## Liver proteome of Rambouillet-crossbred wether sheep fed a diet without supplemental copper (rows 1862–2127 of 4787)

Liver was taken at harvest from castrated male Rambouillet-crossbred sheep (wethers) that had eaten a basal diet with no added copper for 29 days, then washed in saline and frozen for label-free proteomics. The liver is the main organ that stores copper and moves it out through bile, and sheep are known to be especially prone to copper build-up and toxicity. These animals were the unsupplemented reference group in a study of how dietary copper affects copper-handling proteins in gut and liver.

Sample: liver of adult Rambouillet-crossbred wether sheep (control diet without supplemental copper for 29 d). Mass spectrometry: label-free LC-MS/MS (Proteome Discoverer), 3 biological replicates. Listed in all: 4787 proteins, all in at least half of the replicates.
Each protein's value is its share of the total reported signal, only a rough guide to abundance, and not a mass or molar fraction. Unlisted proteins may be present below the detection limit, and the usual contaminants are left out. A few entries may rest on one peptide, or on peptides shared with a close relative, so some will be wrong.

| gene name | protein name | share (ppm) | found in |
| --- | --- | --- | --- |
| JEQ12_005458 | Serine/threonine-protein phosphatase | 28 | 3/3 |
| JEQ12_013863 | Vitamin K-dependent gamma-carboxylase | 28 | 3/3 |
| JEQ12_017528 | Uncharacterized protein | 28 | 3/3 |
| JEQ12_003417 | Carboxypeptidase | 28 | 3/3 |
| JEQ12_016059 | peptidylprolyl isomerase | 28 | 3/3 |
| JEQ12_005563 | Methyltransferase domain-containing protein | 28 | 3/3 |
| IMPA1 | Inositol-1-monophosphatase | 28 | 3/3 |
| JEQ12_013517 | Lipocalin/cytosolic fatty-acid binding domain-containing protein | 28 | 3/3 |
| LOC114109380 | Cathelicidin-7 | 28 | 3/3 |
| JEQ12_005312 | non-specific serine/threonine protein kinase | 28 | 3/3 |
| LRG1 | Leucine rich alpha-2-glycoprotein 1 | 28 | 3/3 |
| HBBC | Hemoglobin subunit beta-C | 28 | 3/3 |
| HNRNPL | Heterogeneous nuclear ribonucleoprotein L | 28 | 3/3 |
| LOC101116640 | Retinol dehydrogenase 12 | 28 | 3/3 |
| SNAP23 | Synaptosomal-associated protein | 28 | 3/3 |
| C1R | Complement C1r | 28 | 3/3 |
| LOC101113195 | Cytochrome c oxidase assembly factor 6 homolog | 28 | 3/3 |
| LOC114113228 | Activated RNA polymerase II transcriptional coactivator p15 | 28 | 3/3 |
| JEQ12_006893 | Complement component C6 | 28 | 3/3 |
| JEQ12_006634 | Tankyrase 1-binding protein C-terminal domain-containing protein | 28 | 3/3 |
| JEQ12_004737 | E3 ubiquitin-protein ligase RNF114 | 28 | 3/3 |
| JEQ12_007991 | NADH dehydrogenase [ubiquinone] 1 beta subcomplex subunit 1 | 28 | 3/3 |
| JEQ12_017857 | Beta-hexosaminidase | 28 | 3/3 |
| JEQ12_011839 | Mitochondrial import inner membrane translocase subunit Tim21 | 28 | 3/3 |
| MRI1 | Methylthioribose-1-phosphate isomerase | 28 | 3/3 |
| JEQ12_007389 | Mevalonate kinase | 28 | 3/3 |
| ALG5 | dolichyl-phosphate beta-glucosyltransferase | 27 | 3/3 |
| JEQ12_015945 | GTP-binding protein Rheb | 27 | 3/3 |
| HAO1 | Hydroxyacid oxidase 1 | 27 | 3/3 |
| JEQ12_011209 | EH domain-containing protein 1 | 27 | 3/3 |
| JEQ12_009898 | AMP-dependent synthetase/ligase domain-containing protein | 27 | 3/3 |
| G3BP2 | G3BP stress granule assembly factor 2 | 27 | 3/3 |
| JEQ12_013551 | Actin-related protein 2/3 complex subunit 5 | 27 | 3/3 |
| TSFM | Elongation factor Ts, mitochondrial | 27 | 3/3 |
| JEQ12_000350 | Choline/carnitine acyltransferase domain-containing protein | 27 | 3/3 |
| LYN | Tyrosine-protein kinase | 27 | 3/3 |
| PSMF1 | Proteasome inhibitor PI31 subunit | 27 | 3/3 |
| JEQ12_000962 | Acidic leucine-rich nuclear phosphoprotein 32 family member | 27 | 3/3 |
| JEQ12_009520 | Protein-serine/threonine kinase | 27 | 3/3 |
| COQ6 | Ubiquinone biosynthesis monooxygenase COQ6, mitochondrial | 27 | 3/3 |
| C1S | Complement C1s | 27 | 3/3 |
| BCAP29 | B-cell receptor-associated protein | 27 | 3/3 |
| JEQ12_011641 | non-specific serine/threonine protein kinase | 27 | 3/3 |
| UGT1A4 | UDP-glucuronosyltransferase | 27 | 3/3 |
| TSTA3 | GDP-L-fucose synthase | 27 | 3/3 |
| JEQ12_012889 | RRM domain-containing protein | 27 | 3/3 |
| JEQ12_014593 | glutaminase | 27 | 3/3 |
| JEQ12_000818 | Ceramide synthase 2 | 27 | 3/3 |
| JEQ12_016423 | ATP-dependent Clp protease proteolytic subunit | 27 | 3/3 |
| GFM1 | Elongation factor G, mitochondrial | 27 | 3/3 |
| JEQ12_017696 | Spondin domain-containing protein | 26 | 3/3 |
| JEQ12_013463 | Allograft inflammatory factor 1 | 26 | 3/3 |
| JEQ12_018261 | AP-4 complex subunit epsilon-1 C-terminal domain-containing protein | 26 | 3/3 |
| JEQ12_008024 | Serpin domain-containing protein | 26 | 3/3 |
| W5QAB6 | Alanine--glyoxylate aminotransferase | 26 | 3/3 |
| JEQ12_016042 | Mitochondrial coenzyme A transporter SLC25A42 | 26 | 3/3 |
| JEQ12_011225 | RING-type domain-containing protein | 26 | 3/3 |
| JEQ12_001094 | Ubiquitin carboxyl-terminal hydrolase | 26 | 3/3 |
| JEQ12_018695 | Myristoylated alanine-rich C-kinase substrate | 26 | 3/3 |
| W5Q349 | Potassium channel tetramerization domain containing 12 | 26 | 3/3 |
| COQ7 | 5-demethoxyubiquinone hydroxylase, mitochondrial | 26 | 3/3 |
| JEQ12_006966 | Enhancer of rudimentary homolog | 26 | 3/3 |
| JEQ12_002713 | Amine oxidase | 26 | 3/3 |
| JEQ12_011526 | Cytochrome P450 2C19-like | 26 | 3/3 |
| JEQ12_011366 | Major facilitator superfamily (MFS) profile domain-containing protein | 26 | 3/3 |
| JEQ12_019588 | N-acetylserotonin O-methyltransferase-like protein | 26 | 3/3 |
| NADK2 | NAD kinase 2, mitochondrial | 26 | 3/3 |
| JEQ12_001459 | non-specific serine/threonine protein kinase | 26 | 3/3 |
| JEQ12_008952 | DBC1/CARP1 catalytically inactive NUDIX hydrolase domain-containing protein | 26 | 3/3 |
| JEQ12_003252 | Unconventional myosin-XVIIIa | 26 | 3/3 |
| W5P4I1 | Uncharacterized protein | 26 | 3/3 |
| JEQ12_017181 | Protein transport protein Sec24D | 26 | 3/3 |
| LOC105607776 | Cathelicidin-3-like | 26 | 3/3 |
| JEQ12_015599 | Chromo domain-containing protein | 26 | 3/3 |
| DPM3 | Dolichol-phosphate mannosyltransferase subunit 3 | 26 | 3/3 |
| PREB | Prolactin regulatory element-binding protein | 26 | 3/3 |
| U2AF2 | Splicing factor U2AF subunit | 26 | 3/3 |
| SUGCT | Succinyl-CoA:glutarate-CoA transferase | 26 | 3/3 |
| OSTF1 | Osteoclast stimulating factor 1 | 26 | 3/3 |
| ILF2 | Interleukin enhancer binding factor 2 | 26 | 3/3 |
| W5PIV9 | CDGSH iron sulfur domain 3 | 25 | 3/3 |
| JEQ12_003083 | Mannose-P-dolichol utilization defect 1 protein | 25 | 3/3 |
| KPNB1 | Karyopherin subunit beta 1 | 25 | 3/3 |
| PSMB8 | Proteasome subunit beta | 25 | 3/3 |
| JEQ12_000730 | FMN hydroxy acid dehydrogenase domain-containing protein | 25 | 3/3 |
| JEQ12_003056 | phosphoribosylformylglycinamidine synthase | 25 | 3/3 |
| LYPLA2 | palmitoyl-protein hydrolase | 25 | 3/3 |
| W5P913 | Uncharacterized protein | 25 | 3/3 |
| LOC101102990 | MICOS complex subunit MIC10 | 25 | 3/3 |
| JEQ12_008953 | Vinexin | 25 | 3/3 |
| AK1 | Adenylate kinase isoenzyme 1 | 25 | 3/3 |
| JEQ12_014391 | Disco-interacting protein 2 homolog B | 25 | 3/3 |
| JEQ12_012038 | Malic enzyme | 25 | 3/3 |
| JEQ12_000325 | Ras-related protein Rab-3 | 25 | 3/3 |
| JEQ12_005204 | FXYD domain-containing ion transport regulator | 25 | 3/3 |
| UFSP2 | UFM1 specific peptidase 2 | 25 | 3/3 |
| STXBP3 | Syntaxin binding protein 3 | 25 | 3/3 |
| A0A1Z1VUQ6 | MHC class I antigen | 25 | 3/3 |
| JEQ12_000495 | Guanine nucleotide-binding protein subunit gamma | 25 | 3/3 |
| JEQ12_014614 | C2H2-type domain-containing protein | 25 | 3/3 |
| HIP1R | Huntingtin interacting protein 1 related | 25 | 3/3 |
| JEQ12_003713 | Peroxisomal membrane protein PEX14 | 24 | 3/3 |
| JEQ12_015453 | Putative adhesin domain-containing protein | 24 | 3/3 |
| JEQ12_010109 | PITH domain-containing protein 1 | 24 | 3/3 |
| JEQ12_015433 | Platelet glycoprotein 4 | 24 | 3/3 |
| DRG1 | Developmentally regulated GTP binding protein 1 | 24 | 3/3 |
| Q30769 | MHC class I allele ShB | 24 | 3/3 |
| JEQ12_001053 | Dual specificity protein phosphatase 23 | 24 | 3/3 |
| JEQ12_007093 | ATP-binding cassette sub-family E member 1 | 24 | 3/3 |
| JEQ12_009338 | peptide-methionine (S)-S-oxide reductase | 24 | 3/3 |
| JEQ12_008138 | LanC-like protein 2 | 24 | 3/3 |
| JEQ12_002979 | Gelsolin-like domain-containing protein | 24 | 3/3 |
| OSBPL1A | Oxysterol-binding protein | 24 | 3/3 |
| LPP | LIM domain containing preferred translocation partner in lipoma | 24 | 3/3 |
| JEQ12_010236 | Proteasome subunit beta | 24 | 3/3 |
| JEQ12_020148 | MICOS complex subunit | 24 | 3/3 |
| LOC101108949 | Glycine N-acyltransferase-like protein | 24 | 3/3 |
| JEQ12_014109 | MOB kinase activator 1A | 24 | 3/3 |
| ECHDC1 | Ethylmalonyl-CoA decarboxylase 1 | 24 | 3/3 |
| JEQ12_011734 | Mitotic checkpoint protein BUB3 | 24 | 3/3 |
| JEQ12_004640 | DNA topoisomerase I | 24 | 3/3 |
| JEQ12_018894 | Vacuolar protein sorting-associated protein VTA1 homolog | 24 | 3/3 |
| GOLGB1 | Golgin B1 | 24 | 3/3 |
| RAB21 | Ras-related protein Rab-21 | 24 | 3/3 |
| JEQ12_019376 | Retinol dehydrogenase 10 | 24 | 3/3 |
| PAFAH2 | Platelet-activating factor acetylhydrolase | 24 | 3/3 |
| ENPEP | Aminopeptidase | 24 | 3/3 |
| LOC101108778 | Complex III subunit 9 | 23 | 3/3 |
| RUFY3 | RUN and FYVE domain containing 3 | 23 | 3/3 |
| JEQ12_020254 | EF-hand domain-containing protein | 23 | 3/3 |
| FARP1 | FERM, ARH/RhoGEF and pleckstrin domain protein 1 | 23 | 3/3 |
| LSM4 | U6 snRNA-associated Sm-like protein LSm4 | 23 | 3/3 |
| JEQ12_017362 | Ubiquitin-conjugating enzyme E2 K | 23 | 3/3 |
| TIMM9 | Mitochondrial import inner membrane translocase subunit | 23 | 3/3 |
| PTP4A2 | Protein tyrosine phosphatase 4A2 | 23 | 3/3 |
| JEQ12_000025 | Protein phosphatase 1 regulatory subunit 7 | 23 | 3/3 |
| JEQ12_000286 | fatty acid amide hydrolase | 23 | 3/3 |
| EIF4G2 | Eukaryotic translation initiation factor 4 gamma 2 | 23 | 3/3 |
| ABCB7 | ATP binding cassette subfamily B member 7 | 23 | 3/3 |
| LOC101111215 | Malignant T-cell-amplified sequence | 23 | 3/3 |
| JEQ12_001561 | Uncharacterized protein | 23 | 3/3 |
| JEQ12_017317 | RNA helicase | 23 | 3/3 |
| JEQ12_009904 | Cullin family profile domain-containing protein | 23 | 3/3 |
| JEQ12_017987 | tRNA N6-adenosine threonylcarbamoyltransferase | 23 | 3/3 |
| RMDN1 | Regulator of microtubule dynamics 1 | 23 | 3/3 |
| JEQ12_009527 | Dynein cytoplasmic 1 intermediate chain 2 | 23 | 3/3 |
| DMAC2L | Distal membrane arm assembly complex 2 like | 23 | 3/3 |
| CASP8 | Caspase 8 | 23 | 3/3 |
| JEQ12_004570 | RRM domain-containing protein | 23 | 3/3 |
| NT5C3A | 5'-nucleotidase | 23 | 3/3 |
| JEQ12_011538 | Transmembrane 9 superfamily member | 23 | 3/3 |
| JEQ12_016597 | FAS-associated factor 2 | 23 | 3/3 |
| ODR4 | Protein odr-4 homolog | 23 | 3/3 |
| W5P1H7 | Endoplasmic reticulum lectin | 23 | 3/3 |
| TNPO1 | Transportin 1 | 23 | 3/3 |
| JEQ12_007462 | Splicing factor 3A subunit 1 | 23 | 3/3 |
| JEQ12_005455 | Peptidoglycan-recognition protein | 23 | 3/3 |
| JEQ12_008178 | SPIN-DOC-like zinc-finger domain-containing protein | 23 | 3/3 |
| TLN2 | Talin 2 | 22 | 3/3 |
| JEQ12_001932 | Carbonyl reductase (NADPH) | 22 | 3/3 |
| JEQ12_016227 | Paralemmin-3 | 22 | 3/3 |
| JEQ12_000079 | Collagen alpha-3(VI) chain | 22 | 3/3 |
| JEQ12_019322 | folate gamma-glutamyl hydrolase | 22 | 3/3 |
| JEQ12_018172 | Nidogen-2 | 22 | 3/3 |
| JEQ12_005095 | Proteasome subunit beta | 22 | 3/3 |
| JEQ12_002584 | protein-ribulosamine 3-kinase | 22 | 3/3 |
| JEQ12_011179 | Ubiquitin thioesterase | 22 | 3/3 |
| W5Q4Q3 | Serpin family D member 1 | 22 | 3/3 |
| JEQ12_018599 | Cell cycle control protein | 22 | 3/3 |
| JEQ12_013684 | Lipid droplet-associated hydrolase | 22 | 3/3 |
| JEQ12_016528 | AP-3 complex subunit delta domain-containing protein | 22 | 3/3 |
| JEQ12_018966 | Palmitoyltransferase ZDHHC6 | 22 | 3/3 |
| ERC1 | ELKS/RAB6-interacting/CAST family member 1 | 22 | 3/3 |
| JEQ12_013011 | Transmembrane protein 254 | 22 | 3/3 |
| JEQ12_011530 | Sorbin and SH3 domain-containing protein 1 | 22 | 3/3 |
| CD302 | CD302 molecule | 22 | 3/3 |
| JEQ12_011401 | GH18 domain-containing protein | 22 | 3/3 |
| JEQ12_014125 | Serine protease HTRA2, mitochondrial | 22 | 3/3 |
| FABP5 | Fatty acid binding protein 5 | 22 | 3/3 |
| JEQ12_000837 | Proteasome subunit beta type-4 | 22 | 2/3 |
| JEQ12_018625 | Phosphoacetylglucosamine mutase | 22 | 3/3 |
| LOC101107947 | Apolipoprotein F-like | 22 | 3/3 |
| CLEC16A | C-type lectin domain containing 16A | 22 | 3/3 |
| JEQ12_005091 | Nuclear transport factor 2 | 22 | 3/3 |
| SCRN3 | Secernin 3 | 22 | 3/3 |
| JEQ12_007831 | WD repeat-containing protein 61 | 22 | 3/3 |
| JEQ12_007043 | Fatty acid hydroxylase domain-containing protein | 22 | 3/3 |
| GALT | Galactose-1-phosphate uridylyltransferase | 22 | 3/3 |
| MTHFR | Methylenetetrahydrofolate reductase | 22 | 3/3 |
| JEQ12_006330 | Nuclear mitotic apparatus protein 1 N-terminal hook domain-containing protein | 22 | 3/3 |
| JEQ12_011922 | Uncharacterized protein | 22 | 3/3 |
| JEQ12_017109 | Tetratricopeptide repeat protein 37 | 22 | 3/3 |
| A0A6P3TFB2 | NADH dehydrogenase [ubiquinone] iron-sulfur protein 8, mitochondrial | 21 | 3/3 |
| JEQ12_014194 | U5 small nuclear ribonucleoprotein 200 kDa helicase | 21 | 3/3 |
| JEQ12_011639 | SH3 and PX domain-containing protein 2A | 21 | 3/3 |
| JEQ12_004036 | NADH-cytochrome b5 reductase | 21 | 3/3 |
| JEQ12_005112 | Cadherin domain-containing protein | 21 | 3/3 |
| JEQ12_002611 | DM2 domain-containing protein | 21 | 3/3 |
| JEQ12_010424 | SH3 domain-containing protein | 21 | 3/3 |
| JEQ12_002672 | Granulins domain-containing protein | 21 | 3/3 |
| MOV10 | RNA helicase | 21 | 3/3 |
| JEQ12_000688 | Major facilitator superfamily (MFS) profile domain-containing protein | 21 | 3/3 |
| JEQ12_019574 | PH domain-containing protein | 21 | 3/3 |
| JEQ12_010490 | U6 snRNA-associated Sm-like protein LSm2 | 21 | 3/3 |
| SNRPD1 | RING-type E3 ubiquitin transferase | 21 | 3/3 |
| TMEM135 | Transmembrane protein 135 | 21 | 3/3 |
| W5QA09 | Mitochondrial ribosomal protein L12 | 21 | 3/3 |
| Q7M371 | Plasma proteinase inhibitor | 21 | 3/3 |
| JEQ12_000953 | Metaxin | 21 | 3/3 |
| NDUFV3 | NADH dehydrogenase [ubiquinone] flavoprotein 3, mitochondrial | 21 | 3/3 |
| SNRPD3 | Small nuclear ribonucleoprotein Sm D3 | 21 | 3/3 |
| JEQ12_010479 | C4a anaphylatoxin | 21 | 3/3 |
| JEQ12_016751 | Phospholipid hydroperoxide glutathione peroxidase, mitochondrial | 21 | 3/3 |
| JEQ12_005412 | Apolipoprotein C-IV | 21 | 3/3 |
| JEQ12_001569 | RNA-binding protein FXR1 | 21 | 3/3 |
| KMO | Kynurenine 3-monooxygenase | 21 | 3/3 |
| TCEA1 | Transcription elongation factor | 21 | 3/3 |
| FARSA | Phenylalanine--tRNA ligase alpha subunit | 21 | 3/3 |
| TBCB | Tubulin folding cofactor B | 21 | 3/3 |
| RAB5A | RAB5A, member RAS oncogene family | 21 | 3/3 |
| JEQ12_017803 | ClpX-type ZB domain-containing protein | 21 | 3/3 |
| COPZ1 | Coatomer subunit zeta | 21 | 3/3 |
| ARMC1 | Armadillo repeat-containing protein 1 | 21 | 3/3 |
| JEQ12_013161 | Coagulation factor XI | 21 | 3/3 |
| JEQ12_018272 | N-acetylgalactosamine kinase | 21 | 3/3 |
| JEQ12_012811 | ATP-binding cassette sub-family B member 10, mitochondrial | 20 | 3/3 |
| JEQ12_011351 | Anoctamin | 20 | 3/3 |
| PPM1B | protein-serine/threonine phosphatase | 20 | 3/3 |
| TMCO1 | Calcium load-activated calcium channel | 20 | 3/3 |
| JEQ12_011333 | Serine/threonine-protein phosphatase 6 regulatory subunit 3 | 20 | 3/3 |
| JEQ12_008450 | Amino acid transporter transmembrane domain-containing protein | 20 | 3/3 |
| JEQ12_015258 | protein disulfide-isomerase | 20 | 3/3 |
| JEQ12_005971 | Ubiquitin conjugation factor E4 | 20 | 3/3 |
| JEQ12_001466 | Apolipoprotein D | 20 | 3/3 |
| MOCOS | Molybdenum cofactor sulfurase | 20 | 3/3 |
| A8D245 | 5'-AMP-activated protein kinase catalytic subunit alpha-2 | 20 | 3/3 |
| LOC101122608 | Protein SGT1 homolog | 20 | 3/3 |
| EFTUD2 | 116 kDa U5 small nuclear ribonucleoprotein component | 20 | 3/3 |
| JEQ12_001091 | Prefoldin subunit 2 | 20 | 3/3 |
| JEQ12_010843 | Serpin domain-containing protein | 20 | 3/3 |
| JEQ12_006339 | Phosphodiesterase | 20 | 3/3 |
| JEQ12_008755 | Elongator complex protein 1 | 20 | 3/3 |
| JEQ12_009991 | K Homology domain-containing protein | 20 | 3/3 |
| HSPB6 | Heat shock protein family B (small) member 6 | 20 | 3/3 |
| BTF3L4 | Transcription factor BTF3 | 20 | 3/3 |
| GPD1L | Glycerol-3-phosphate dehydrogenase | 20 | 3/3 |
| LOC101121563 | Cytochrome P450 2J2-like | 20 | 3/3 |
| JEQ12_002923 | 40S ribosomal protein S27 | 20 | 3/3 |
| JEQ12_000694 | Bcl-2-like protein 15 | 20 | 3/3 |
| JEQ12_011713 | DDHD domain-containing protein | 20 | 3/3 |
| USP15 | Ubiquitin carboxyl-terminal hydrolase | 20 | 3/3 |
| LRRC57 | Leucine rich repeat containing 57 | 20 | 3/3 |
| W5NR80 | Uncharacterized protein | 20 | 3/3 |
| W5PZI8 | Interferon induced protein with tetratricopeptide repeats 3 | 20 | 3/3 |
| F5 | Thiamine transporter 1 | 20 | 3/3 |
| SNRNP70 | U1 small nuclear ribonucleoprotein 70 kDa | 20 | 3/3 |
| Q7M355 | Glutathione peroxidase | 20 | 3/3 |
| STAU1 | Staufen double-stranded RNA binding protein 1 | 20 | 3/3 |
| ECPAS | Ecm29 proteasome adaptor and scaffold | 20 | 3/3 |
| RBM8A | RNA-binding protein 8A | 20 | 3/3 |
| JEQ12_000396 | Cytochrome P450 2J2 | 20 | 3/3 |
| HYI | Putative hydroxypyruvate isomerase | 19 | 3/3 |
| RIC8B | Synembryn | 19 | 3/3 |
| JEQ12_013608 | EGF-like domain-containing protein | 19 | 3/3 |
| JEQ12_009880 | Striated muscle preferentially expressed protein kinase | 19 | 3/3 |
| JEQ12_000994 | IF rod domain-containing protein | 19 | 2/3 |